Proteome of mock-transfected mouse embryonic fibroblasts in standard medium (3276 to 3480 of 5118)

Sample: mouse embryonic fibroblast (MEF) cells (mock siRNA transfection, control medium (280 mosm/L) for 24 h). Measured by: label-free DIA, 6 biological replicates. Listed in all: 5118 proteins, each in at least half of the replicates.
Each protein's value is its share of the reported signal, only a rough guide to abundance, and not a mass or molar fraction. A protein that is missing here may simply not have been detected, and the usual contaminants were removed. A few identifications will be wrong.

Ubiquitin carboxyl-terminal hydrolase 8 (Usp8): 22 ppm; Sarcolemmal membrane-associated protein (Slmap): 22 ppm; Protein diaphanous homolog 3 (Diaph3): 22 ppm; E3 ubiquitin-protein ligase MIB1 (Mib1): 22 ppm; PHD finger protein 10 (Phf10): 22 ppm; Prosaposin (Psap): 22 ppm; Wings apart-like protein homolog (Wapl): 22 ppm; Arf-GAP with Rho-GAP domain, ANK repeat and PH domain-containing protein 1 (Arap1): 22 ppm; Small COPII coat GTPase SAR1A (Sar1a): 22 ppm; MAP/microtubule affinity-regulating kinase 3 (Mark3): 22 ppm; Branched-chain alpha-ketoacid dehydrogenase kinase (Bckdk): 22 ppm; PSME3-interacting protein (Psme3ip1): 22 ppm; Ras and Rab interactor 1 (Rin1): 22 ppm; Hyaluronan mediated motility receptor (Hmmr): 22 ppm; Transcriptional repressor protein YY1 (Yy1): 22 ppm; Protein YIPF4 (Yipf4): 22 ppm; WD repeat-containing protein 75 (Wdr75): 22 ppm; Leukocyte surface antigen CD47 (Cd47): 22 ppm; Guanine nucleotide-binding protein-like 3-like protein (Gnl3l): 22 ppm; Exosome complex component RRP41 (Exosc4): 22 ppm; Phosphatidylinositol 4-phosphate 5-kinase type-1 gamma (Pip5k1c/Pip5k1a): 22 ppm.
Sorting nexin-4 (Snx4): 22 ppm; Large ribosomal subunit protein uL16m (Mrpl16): 22 ppm; Guided entry of tail-anchored proteins factor 1 (Get1): 21 ppm; Palmitoyl-protein thioesterase ABHD10, mitochondrial (Abhd10): 21 ppm; Ubiquitin-conjugating enzyme E2 S (Ube2s): 21 ppm; Scavenger receptor class F member 2 (Scarf2): 21 ppm; AF4/FMR2 family member 4 (Aff4): 21 ppm; Methylcrotonoyl-CoA carboxylase beta chain, mitochondrial (Mccc2): 21 ppm; GDP-fucose protein O-fucosyltransferase 2 (Pofut2): 21 ppm; Mapk-regulated corepressor-interacting protein 1 (Mcrip1): 21 ppm; Charged multivesicular body protein 6 (Chmp6): 21 ppm; NGFI-A-binding protein 1 (Nab1): 21 ppm; Neurogenic locus notch homolog protein 2 (Notch2): 21 ppm; Acylphosphatase-1 (Acyp1): 21 ppm; Cilia- and flagella-associated protein 36 (Cfap36): 21 ppm; Beta-arrestin-2 (Arrb2): 21 ppm; SH3 domain-containing kinase-binding protein 1 (Sh3kbp1): 21 ppm; Uncharacterized protein KIAA2013 (Kiaa2013): 21 ppm; Retinoblastoma-binding protein 5 (Rbbp5): 21 ppm; H(+)/Cl(-) exchange transporter 5 (Clcn5): 21 ppm; CD151 antigen (Cd151): 21 ppm.
Zinc finger protein 638 (Znf638): 21 ppm; Nucleobindin-2 (Nucb2): 21 ppm; GPI-anchor transamidase component PIGU (Pigu): 21 ppm; Vesicle transport protein USE1 (Use1): 21 ppm; DCC-interacting protein 13-alpha (Appl1): 21 ppm; Histone chaperone ASF1B (Asf1b): 21 ppm; Trinucleotide repeat-containing gene 6A protein (Tnrc6a): 21 ppm; 3'-5' exoribonuclease 1 (Eri1): 21 ppm; TNFAIP3-interacting protein 1 (Tnip1): 21 ppm; Focal adhesion kinase 1 (Ptk2): 21 ppm; Sentrin-specific protease 1 (Senp1): 21 ppm; Transmembrane protein 176B (Tmem176b): 21 ppm; Sentrin-specific protease 7 (Senp7): 21 ppm; Aldehyde dehydrogenase, cytosolic 1 (Aldh1a7/Aldh1a1): 21 ppm; Paladin (Pald1): 21 ppm; Mitogen-activated protein kinase 14 (Mapk14): 21 ppm; U4/U6.U5 small nuclear ribonucleoprotein 27 kDa protein (Snrnp27): 21 ppm; Large ribosomal subunit protein bL27m (Mrpl27): 21 ppm; Serine/threonine-protein kinase TAO1 (Taok1): 21 ppm; DENN domain-containing protein 10 (Dennd10): 21 ppm; Optic atrophy 3 protein homolog (Opa3): 21 ppm.
E3 SUMO-protein ligase NSE2 (Nsmce2): 21 ppm; MAP kinase-activated protein kinase 2 (Mapkapk2): 21 ppm; Target of EGR1 protein 1 (Toe1): 21 ppm; Probable tRNA(His) guanylyltransferase (Thg1l): 21 ppm; Large ribosomal subunit protein bL20m (Mrpl20): 21 ppm; Mitochondrial potassium channel (Ccdc51): 21 ppm; Ras-related protein Rab-23 (Rab23): 21 ppm; Phosphatidylinositol 5-phosphate 4-kinase type-2 gamma (Pip4k2c): 21 ppm; BRISC complex subunit Abraxas 2 (Abraxas2): 21 ppm; Nostrin (Nostrin): 21 ppm; Ceramide transfer protein (Cert1): 21 ppm; Sodium-coupled neutral amino acid symporter 1 (Slc38a1): 21 ppm; Cardiolipin synthase (CMP-forming) (Crls1): 21 ppm; B-cell CLL/lymphoma 7 protein family member B (Bcl7b): 21 ppm; F-box/WD repeat-containing protein 11 (Fbxw11): 21 ppm; Serine/threonine-protein kinase VRK2 (Vrk2): 21 ppm; G patch domain-containing protein 8 (Gpatch8): 21 ppm; Vacuolar protein sorting-associated protein 72 homolog (Vps72): 21 ppm; Nucleolar protein 9 (Nop9): 20 ppm; Exopolyphosphatase PRUNE1 (Prune1): 20 ppm; Double-strand break repair protein MRE11 (Mre11): 20 ppm.
Centrosomal protein of 131 kDa (Cep131): 20 ppm; Paralemmin-1 (Palm): 20 ppm; Nuclear receptor corepressor 2 (Ncor2): 20 ppm; S-adenosyl-L-methionine-dependent tRNA 4-demethylwyosine synthase TYW1 (Tyw1): 20 ppm; Vacuolar protein sorting-associated protein 18 homolog (Vps18): 20 ppm; GDP-Man:Man(3)GlcNAc(2)-PP-Dol alpha-1,2-mannosyltransferase (Alg11): 20 ppm; Allograft inflammatory factor 1-like (Aif1l): 20 ppm; Protein timeless homolog (Timeless): 20 ppm; Ceruloplasmin (Cp): 20 ppm; Bromodomain-containing protein 7 (Brd7): 20 ppm; Splicing regulatory glutamine/lysine-rich protein 1 (Srek1): 20 ppm; Protein disulfide isomerase Creld1 (Creld1): 20 ppm; SCY1-like protein 2 (Scyl2): 20 ppm; Phosphatidylinositol 3-kinase catalytic subunit type 3 (Pik3c3): 20 ppm; Kinase suppressor of Ras 1 (Ksr1): 20 ppm; Probable leucine--tRNA ligase, mitochondrial (Lars2): 20 ppm; Epidermal growth factor receptor substrate 15 (Eps15): 20 ppm; Tumor necrosis factor receptor type 1-associated DEATH domain protein (Tradd): 20 ppm; Complement component receptor 1-like protein (Cr1l): 20 ppm; E3 ubiquitin-protein ligase UHRF2 (Uhrf2): 20 ppm; Adenylate kinase 4, mitochondrial (Ak4): 20 ppm.
Small ribosomal subunit protein mS40 (Mrps18b): 20 ppm; Probable arginine--tRNA ligase, mitochondrial (Rars2): 20 ppm; Phosphatidylinositol 4-kinase type 2-alpha (Pi4k2a): 20 ppm; Breast cancer anti-estrogen resistance protein 1 (Bcar1): 20 ppm; Protein FAM114A2 (Fam114a2): 20 ppm; CCR4-NOT transcription complex subunit 6 (Cnot6): 20 ppm; CDK-activating kinase assembly factor MAT1 (Mnat1): 20 ppm; Protein SAAL1 (Saal1): 20 ppm; Endonuclease G, mitochondrial (Endog): 20 ppm; NFU1 iron-sulfur cluster scaffold homolog, mitochondrial (Nfu1): 20 ppm; G patch domain-containing protein 4 (Gpatch4): 20 ppm; Dimethyladenosine transferase 1, mitochondrial (Tfb1m): 20 ppm; S-adenosylhomocysteine hydrolase-like protein 1 (Ahcyl1): 20 ppm; Synaptophysin-like protein 1 (Sypl1): 20 ppm; Transcription factor GATA-6 (Gata6): 20 ppm; 2-oxoglutarate and iron-dependent oxygenase domain-containing protein 3 (Ogfod3): 20 ppm; Ras-related protein Rab-13 (Rab13): 20 ppm; Myelin regulatory factor (Myrf): 20 ppm; Large ribosomal subunit protein uL29m (Mrpl47): 20 ppm; Legumain (Lgmn): 20 ppm; Thioredoxin domain-containing protein 9 (Txndc9): 20 ppm.
PHD finger protein 14 (Phf14): 20 ppm; Solute carrier family 25 member 33 (Slc25a33): 20 ppm; Metal-response element-binding transcription factor 2 (Mtf2): 20 ppm; Protein pelota homolog (Pelo): 20 ppm; SAP30-binding protein (Sap30bp): 20 ppm; Squalene monooxygenase (Sqle): 20 ppm; DnaJ homolog subfamily B member 12 (Dnajb12): 20 ppm; E3 ubiquitin-protein ligase RBBP6 (Rbbp6): 20 ppm; STE20/SPS1-related proline-alanine-rich protein kinase (Stk39): 20 ppm; HAUS augmin-like complex subunit 5 (Haus5): 20 ppm; SLIT-ROBO Rho GTPase-activating protein 2 (Srgap2): 20 ppm; Beclin 1-associated autophagy-related key regulator (Atg14): 20 ppm; Probable ATP-dependent RNA helicase DDX28 (Ddx28): 19 ppm; Ubiquitin-conjugating enzyme E2 variant 3 (Uevld): 19 ppm; Vacuolar ATPase assembly protein VMA22 (Vma22): 19 ppm; 3-phosphoinositide-dependent protein kinase 1 (Pdpk1): 19 ppm; Tubby-related protein 3 (Tulp3): 19 ppm; Inositol hexakisphosphate and diphosphoinositol-pentakisphosphate kinase 2 (Ppip5k2): 19 ppm; E3 ubiquitin-protein ligase CBL (Cbl): 19 ppm; Dynactin subunit 5 (Dctn5): 19 ppm; Xanthine dehydrogenase/oxidase (Xdh): 19 ppm.
Zinc finger CCCH domain-containing protein 4 (Zc3h4): 19 ppm; Dual specificity mitogen-activated protein kinase kinase 2 (Map2k2): 19 ppm; Xyloside xylosyltransferase 1 (Xxylt1): 19 ppm; E3 ubiquitin-protein ligase RAD18 (Rad18): 19 ppm; Phosphatidylinositol 3,4,5-trisphosphate 5-phosphatase 2 (Inppl1): 19 ppm; Galectin-8 (Lgals8): 19 ppm; Lymphocyte antigen 75 (Ly75): 19 ppm; Calcium/calmodulin-dependent protein kinase type 1 (Camk1): 19 ppm; Deoxyhypusine synthase (Dhps): 19 ppm; BTB/POZ domain-containing adapter for CUL3-mediated RhoA degradation protein 3 (Kctd10): 19 ppm; Girdin (Ccdc88a): 19 ppm; Sister chromatid cohesion protein DCC1 (DSCC1): 19 ppm; Proline-rich protein 11 (Prr11): 19 ppm; Pogo transposable element with ZNF domain (Pogz): 19 ppm; Protein wntless homolog (Wls): 19 ppm; Mitogen-activated protein kinase kinase kinase kinase 5 (Map4k5): 19 ppm; Protein transport protein Sec16A (Sec16a): 19 ppm; Glucosamine 6-phosphate N-acetyltransferase (Gnpnat1): 19 ppm; NF-kappa-B-activating protein (Nkap): 19 ppm; Unconventional myosin-IXb (Myo9b): 19 ppm; CCR4-NOT transcription complex subunit 11 (Cnot11): 19 ppm.
Protein-L-histidine N-pros-methyltransferase (Mettl9): 19 ppm; GRIP and coiled-coil domain-containing protein 2 (Gcc2): 19 ppm; Alpha-1-syntrophin (Snta1): 19 ppm; Septin-6 (Septin6): 19 ppm; Probable E3 ubiquitin-protein ligase IRF2BPL (Irf2bpl): 19 ppm; Nuclear factor NF-kappa-B p105 subunit (Nfkb1): 19 ppm; Complement C3 (C3): 19 ppm; Ubiquitin carboxyl-terminal hydrolase 4 (Usp4): 19 ppm; Glycosyltransferase 8 domain-containing protein 1 (Glt8d1): 19 ppm; Bifunctional coenzyme A synthase (Coasy): 19 ppm; Endoplasmic reticulum-Golgi intermediate compartment protein 2 (Ergic2): 19 ppm; Peroxisomal biogenesis factor 3 (Pex3): 19 ppm; Opioid growth factor receptor (Ogfr): 19 ppm; tRNA (guanine(27)-N(2))-dimethyltransferase (Trmt1l): 19 ppm; Receptor expression-enhancing protein 4 (Reep4): 19 ppm; Lipid scramblase CLPTM1L (Clptm1l): 19 ppm; AP-3 complex subunit mu-2 (Ap3m2/Ap3m1): 19 ppm; N-acetyl-D-glucosamine kinase (Nagk): 19 ppm; CCR4-NOT transcription complex subunit 10 (Cnot10): 19 ppm; DNA-directed RNA polymerase III subunit RPC6 (Polr3f): 19 ppm; DISP complex protein LRCH3 (Lrch3): 19 ppm.
Cyclin-dependent kinase 2-associated protein 1 (Cdk2ap1): 19 ppm; Protein ITPRID2 (Itprid2): 19 ppm; Deubiquitinase OTUD6B (Otud6b): 19 ppm; tRNA (guanine(6)-N(2))-methyltransferase THUMP3 (Thumpd3): 19 ppm; Multiple PDZ domain protein (Mpdz): 19 ppm; Protein Smaug homolog 1 (Samd4a): 19 ppm; Coiled-coil domain-containing protein 43 (Ccdc43): 18 ppm; Lysine-specific demethylase PHF2 (Phf2): 18 ppm; DNA-directed RNA polymerase I subunit RPA1 (Polr1a): 18 ppm; MAGUK p55 subfamily member 7 (Mpp7): 18 ppm; Catechol O-methyltransferase domain-containing protein 1 (Comtd1): 18 ppm; Protein spinster homolog 1 (Spns1): 18 ppm; Large ribosomal subunit protein mL53 (Mrpl53): 18 ppm; Condensin-2 complex subunit H2 (Ncaph2): 18 ppm; Hepatocyte growth factor receptor (Met): 18 ppm; Serine/threonine-protein phosphatase 5 (Ppp5c): 18 ppm.